== Homo sapiens UHRF2, E3 ubiquitin-protein ligase UHRF2 (entries 1 to 199 of 398) ==

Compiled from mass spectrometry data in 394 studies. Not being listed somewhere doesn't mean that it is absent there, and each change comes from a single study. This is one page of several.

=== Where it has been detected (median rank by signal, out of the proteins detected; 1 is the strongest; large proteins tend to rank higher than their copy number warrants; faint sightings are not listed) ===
* 2-cell embryo: rank 780 of 6100 (1 study)
* Flp-In T-REx 293 cells: rank 1100 of 8300 (1 study)
* endothelial colony forming cells: rank 1300 of 8300 (1 study)
* germinal vesicle oocytes: rank 1300 of 6000 (1 study)
* D283 Med cells: rank 1700 of 9600 (1 study)
* HLE-B3 cells: rank 1300 of 4600 (1 study)
* aortic endothelial cells: rank 1800 of 8600 (1 study)
* brain endothelial cells: rank 1800 of 8500 (1 study)
* lung endothelial cells: rank 1900 of 8500 (1 study)
* TIG-3 cells: rank 1700 of 6700 (1 study)
* iPSC-derived cardiomyocytes: rank 2000 of 8600 (2 studies, 1500 to 2600)
* lung microvascular endothelial cells: rank 1500 of 4600 (1 study)
* kidney endothelial cells: rank 2100 of 8500 (1 study)
* NALM-6 cells: rank 2000 of 8100 (1 study)
* oocytes: rank 1100 of 1900 (1 study)
* T-ALL cells: rank 2200 of 7500 (1 study)
* HT-1080 cells: rank 2300 of 8200 (3 studies, 1900 to 2800)
* Burkitt lymphoma tumor: rank 1800 of 4900 (1 study)
* CD4+ T cells: rank 2300 of 7700 (2 studies, 1400 to 3200)
* B-ALL cells: rank 1100 of 1800 (1 study)
* JJN-3 cells: rank 2500 of 8400 (1 study)
* HSMM-C3 cells: rank 1800 of 4100 (1 study)
* cervical squamous cell carcinoma cells: rank 2300 of 6300 (1 study)
* blood outgrowth endothelial cells: rank 2700 of 8300 (1 study)
* OCI-Ly1 cells: rank 2600 of 7900 (1 study)
* vertebra bone marrow: rank 2200 of 5400 (1 study)
* cardiac endothelial cells: rank 2700 of 8400 (1 study)
* liver endothelial cells: rank 2800 of 8400 (1 study)
* chronic lymphocytic leukemia cells: rank 1800 of 3600 (2 studies, 1700 to 2000)
* 1321N1 cells: rank 3200 of 11000 (1 study)
* SEM cells: rank 2800 of 8100 (1 study)
* astrocytes: rank 1500 of 2400 (1 study)
* HUVEC: rank 2700 of 7500 (4 studies, 1800 to 4300)
* hCMEC/D3 cells: rank 2300 of 5500 (2 studies, 2200 to 2400)
* A2780 cells: rank 2700 of 7600 (2 studies, 1100 to 4300)
* AMO-1 cells: rank 1600 of 2600 (1 study)
* OV231 cells: rank 2700 of 7200 (1 study)
* EGI-1 cells: rank 2400 of 5800 (1 study)
* NB4 cells: rank 2500 of 6000 (1 study)
* SET-2 cells: rank 2500 of 5900 (1 study)
* MM.1S cells: rank 2600 of 6400 (6 studies, 1800 to 3900)
* THP-1 cells: rank 2500 of 5900 (12 studies, middle half 2300 to 2700)
* mesenchymal stem cells: rank 2800 of 7200 (2 studies, 1500 to 4000)
* 143B cells: rank 2200 of 4500 (1 study)
* NCI-H929 cells: rank 3000 of 8500 (1 study)
* proximal tubular epithelial cells: rank 2600 of 6400 (1 study)
* renal proximal tubular epithelial cells (Homo sapiens with BK polyomavirus): rank 2900 of 7500 (1 study)
* KM12 cells: rank 2700 of 6700 (1 study)
* KG-1a cells: rank 2600 of 6000 (1 study)
* MIA PaCa-2 cells: rank 2600 of 6100 (7 studies, 1200 to 3000)
* iPSC-derived neurons: rank 3000 of 8100 (3 studies, 2600 to 5300)
* AML cells: rank 2600 of 6000 (3 studies, 2200 to 4100)
* pelvis bone marrow: rank 2500 of 5500 (1 study)
* KBM-7 cells: rank 3000 of 7500 (1 study)
* KMS-34 cells: rank 2300 of 4700 (1 study)
* ARPE-19 cells: rank 3100 of 8300 (1 study)
* ventricular zone: rank 1800 of 2600 (1 study)
* embryonic stem cells: rank 3100 of 8000 (4 studies, 2800 to 3400)
* lymphoma cell lines: rank 3300 of 9100 (1 study)
* CD34+ hematopoietic stem/progenitor cells: rank 2900 of 7000 (1 study)
* OCI-AML2 cells: rank 2600 of 5200 (2 studies, 1500 to 3600)
* dermal fibroblasts: rank 2700 of 5800 (2 studies, 2400 to 3000)
* peripheral blood AML blasts: rank 2700 of 5500 (1 study)
* Hs 578T cells: rank 2800 of 5800 (1 study)
* cultured breast cell line: rank 3100 of 6900 (1 study)
* SW1990 cells: rank 3100 of 7000 (1 study)
* iPSC-derived neuronal cells: rank 3300 of 7600 (1 study)
* iPSC-derived neural cells: rank 3400 of 8300 (1 study)
* bladder cancer cell lines: rank 2600 of 4900 (1 study)
* pancreatic islets: rank 2600 of 4700 (1 study)
* hTERT RPE-1 cells: rank 3300 of 7800 (2 studies, 2700 to 4000)
* RC-K8 cells: rank 3300 of 7800 (1 study)
* embryoid bodies: rank 3200 of 7200 (1 study)
* hESC-derived organoids: rank 3200 of 7200 (1 study)
* mobilized peripheral blood CD34+ cells: rank 3500 of 8300 (1 study)
* breast tumor: rank 2600 of 4500 (2 studies, 2200 to 2900)
* A549 cells (Homo sapiens with Simian adenovirus Y25 with Severe acute respiratory syndrome coronavirus 2): rank 3100 of 6400 (1 study)
* TEX cells: rank 3200 of 6800 (1 study)
* urothelial cells (Homo sapiens with BK polyomavirus): rank 3300 of 7500 (1 study)
* THP-1 cells (Homo sapiens with Semliki Forest virus): rank 2700 of 4900 (1 study)
* SK-MEL-28 cells: rank 4000 of 11000 (1 study)
* urothelial cells: rank 3400 of 7500 (1 study)
* SUM159PT cells: rank 3300 of 6800 (2 studies, 2100 to 4400)
* Jurkat cells: rank 3300 of 7100 (10 studies, middle half 2400 to 4300)
* A549-hACE2 cells (Homo sapiens with Severe acute respiratory syndrome coronavirus 2): rank 3300 of 6700 (1 study)
* A375 cells: rank 3500 of 8000 (5 studies, 3400 to 5600)
* K029A cells: rank 3200 of 6600 (1 study)
* A549-hACE2 cells: rank 3300 of 6700 (1 study)
* MV4-11 cells: rank 3300 of 6700 (5 studies, 2300 to 4600)
* MOLT-4 cells: rank 3000 of 5600 (2 studies, 2700 to 3200)
* EA.hy926 cells: rank 3500 of 7900 (2 studies, 3200 to 3800)
* MKL-1 cells (Homo sapiens with Merkel cell polyomavirus): rank 2500 of 3900 (1 study)
* NCI-H660 cells: rank 3900 of 9500 (1 study)
* skin tumor: rank 3200 of 6500 (1 study)
* umbilical vein endothelial cells: rank 3100 of 5900 (3 studies, 1900 to 4500)
* brain microvascular endothelial cells: rank 2900 of 5100 (4 studies, 2600 to 4200)
* cardiac organoids: rank 3300 of 6600 (1 study)
* DKFZ-BT40 cells: rank 3000 of 5600 (1 study)
* A549 cells: rank 3500 of 7400 (15 studies, middle half 3300 to 4700)
* OCI-AML3 cells: rank 3000 of 5200 (2 studies, 2700 to 3200)
* PANC-1 cells: rank 3700 of 8200 (2 studies, 3500 to 3900)
* N/TERT-1 keratinocytes: rank 3400 of 6900 (1 study)
* U937 cells: rank 3400 of 6800 (2 studies, 2800 to 4100)
* cancer cell lines: rank 3500 of 7300 (1 study)
* renal proximal tubular epithelial cells: rank 3600 of 7500 (1 study)
* AML blasts: rank 3100 of 5800 (2 studies, 2900 to 3400)
* PSN1 cells: rank 3900 of 8900 (1 study)
* LS180 cells: rank 4400 of 11000 (1 study)
* BT-549 cells: rank 3600 of 7200 (2 studies, 2600 to 4500)
* LM2 cells: rank 3600 of 7400 (1 study)
* fibroblasts: rank 3600 of 7300 (3 studies, 2600 to 4700)
* MEG-01 cells: rank 3600 of 7300 (2 studies, 2800 to 4400)
* fibroblasts (Homo sapiens with Human betaherpesvirus 5): rank 3500 of 6900 (1 study)
* PeTa cells: rank 2600 of 3700 (1 study)
* MDA-MB-468 cells: rank 4400 of 11000 (1 study)
* medulloblastoma tumor: rank 3900 of 8300 (1 study)
* DU145 cells: rank 3300 of 6000 (1 study)
* LP-1 cells: rank 3800 of 8100 (1 study)
* HEK293T cells: rank 3900 of 8500 (7 studies, 2400 to 6300)
* EOL-1 cells: rank 3300 of 5900 (1 study)
* 1BR3-hTERT cells: rank 3700 of 7400 (1 study)
* peripheral blood mononuclear cells: rank 3200 of 5700 (2 studies, 2100 to 4400)
* SW1463 cells: rank 4000 of 8600 (1 study)
* BJ-5ta cells: rank 3400 of 6400 (1 study)
* THP-1 macrophages (Homo sapiens with Vaccinia virus): rank 3600 of 7200 (1 study)
* neural progenitor cells: rank 3700 of 7300 (3 studies, 1900 to 3900)
* MD55A3 cells: rank 3800 of 7700 (1 study)
* BT-20 cells: rank 3900 of 8100 (1 study)
* ovarian clear cell carcinoma cells: rank 3400 of 6100 (1 study)
* HCT116 cells: rank 3500 of 6700 (13 studies, middle half 3200 to 3800)
* cerebral organoids: rank 3300 of 5800 (4 studies, 1200 to 4400)
* SU.86.86 cells: rank 3900 of 7900 (1 study)
* HepG2 cells: rank 3900 of 7800 (11 studies, middle half 3400 to 4700)
* SCaBER cells: rank 3200 of 5400 (1 study)
* HL-60 cells: rank 3200 of 5400 (3 studies, 750 to 3200)
* iPSC-derived cardiac cells: rank 3600 of 6800 (1 study)
* blastocyst: rank 3300 of 5800 (1 study)
* stem cell-derived cerebral organoids: rank 3300 of 5600 (1 study)
* leukemic stem/progenitor cells: rank 3900 of 7800 (1 study)
* LM3 cells: rank 3200 of 5300 (1 study)
* coronary artery endothelial cells: rank 3100 of 4800 (1 study)
* keratinocytes: rank 2900 of 4200 (2 studies)
* induced pluripotent stem cells: rank 3900 of 7800 (12 studies, middle half 3300 to 4900)
* BLM cells: rank 3900 of 7700 (1 study)
* Huh7 cells (Homo sapiens with Severe acute respiratory syndrome coronavirus 2): rank 3900 of 7600 (1 study)
* glioma stem cells: rank 4200 of 8500 (2 studies, 3400 to 4900)
* mesangial cells: rank 3700 of 6800 (1 study)
* glioblastoma cells: rank 4200 of 8700 (2 studies, 3600 to 4900)
* Caco-2 cells: rank 3900 of 7400 (1 study)
* peripheral blood leukemia cells: rank 3400 of 5600 (3 studies, 2800 to 3400)
* HMC3 cells: rank 4100 of 8100 (2 studies, 2600 to 5600)
* A549 cells (Homo sapiens with Influenza A virus): rank 4200 of 8600 (3 studies, 2000 to 4300)
* iPSC-derived endothelial cells: rank 3700 of 6700 (1 study)
* colorectal cancer organoids: rank 3600 of 6200 (1 study)
* PC-3 cells: rank 3900 of 7500 (5 studies, 3000 to 4300)
* naive T cells: rank 3300 of 5400 (1 study)
* SK-N-BE(2) cells (Homo sapiens with Human alphaherpesvirus 3): rank 3400 of 5600 (1 study)
* granulosa cells: rank 3500 of 5700 (1 study)
* Calu-3 cells: rank 3900 of 7400 (1 study)
* MCF-7 cells: rank 4000 of 7800 (10 studies, middle half 3200 to 4700)
* HEL92.1.7 cells: rank 3500 of 5800 (1 study)
* dermal lymphatic endothelial cells: rank 3100 of 4600 (1 study)
* HFFF-TERT fibroblasts (Homo sapiens with human cytomegalovirus): rank 3500 of 5800 (1 study)
* MOLM-13 cells: rank 3500 of 5800 (3 studies, 1100 to 5300)
* A549 cells (Homo sapiens with Human adenovirus C serotype 5): rank 3500 of 5600 (1 study)
* THP-1 macrophages: rank 3700 of 6300 (2 studies, 3600 to 3700)
* Huh7 cells: rank 4000 of 7500 (6 studies, 2200 to 5600)
* KG-1 cells: rank 3600 of 6000 (1 study)
* OPM-2 cells: rank 4200 of 8100 (1 study)
* Caco-2 cells (Homo sapiens with Severe acute respiratory syndrome coronavirus 2): rank 3600 of 6100 (2 studies, 3300 to 4000)
* PLB-985 cells: rank 3600 of 5900 (1 study)
* HFFF-TERT fibroblasts (Homo sapiens with Human betaherpesvirus 5): rank 3900 of 7000 (2 studies, 3300 to 4400)
* OV81.2 cells: rank 4000 of 7200 (1 study)
* K562 cells: rank 4200 of 8100 (3 studies, 1000 to 5200)
* pericytes: rank 3800 of 6500 (1 study)
* HUVEC-CS cells: rank 3600 of 5900 (1 study)
* AGS cells: rank 3800 of 6400 (2 studies, 3500 to 4000)
* LNCaP cells: rank 3800 of 6600 (3 studies, 2900 to 5200)
* aortic smooth muscle cells: rank 3400 of 5300 (1 study)
* memory T cells: rank 3500 of 5500 (1 study)
* medulloblastoma: rank 4200 of 7700 (2 studies, 3800 to 4500)
* tumor: rank 3700 of 6200 (1 study)
* ovarian tumor: rank 4200 of 7700 (2 studies, 2600 to 5700)
* HEK293 cells: rank 4300 of 8100 (15 studies, middle half 3400 to 4700)
* 293T cells (Homo sapiens with Severe acute respiratory syndrome coronavirus 2): rank 4200 of 7600 (1 study)
* 293T cells: rank 4200 of 7600 (1 study)
* ML-2 cells: rank 3700 of 5800 (1 study)
* NCI-H1568 cells: rank 4100 of 7200 (1 study)
* SK-MEL-2 cells: rank 4400 of 8000 (1 study)
* telencephalic organoids: rank 3800 of 5900 (1 study)
* SH-SY5Y cells: rank 4500 of 8400 (9 studies, middle half 3900 to 5100)
* RKO cells: rank 4000 of 6500 (2 studies)
* neurons: rank 3800 of 5800 (1 study)
* A549-ACE2 cells: rank 4000 of 6300 (1 study)
* RS4;11 cells: rank 3800 of 5800 (1 study)
* A375R cells: rank 3800 of 5600 (1 study)
* SW480 cells: rank 3800 of 5800 (3 studies, 2600 to 5000)
* MM6 cells: rank 3900 of 5900 (1 study)
* A673 cells: rank 4000 of 6300 (1 study)